Title: IGSF8, Immunoglobulin superfamily member 8 in Macaca fascicularis

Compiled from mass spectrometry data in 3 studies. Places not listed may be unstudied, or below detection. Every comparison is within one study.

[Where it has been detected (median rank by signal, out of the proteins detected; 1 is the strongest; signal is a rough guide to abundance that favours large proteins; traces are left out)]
• cerebral cortex  rank 150 of 5300 (1 study)
• spinal cord  rank 370 of 5200 (1 study)
• cerebrospinal fluid  rank 440 of 640 (1 study)

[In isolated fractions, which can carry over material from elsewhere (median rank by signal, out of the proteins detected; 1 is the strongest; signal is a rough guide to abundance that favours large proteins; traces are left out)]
• cerebral cortex, synaptosomes  rank 200 of 7900 (1 study)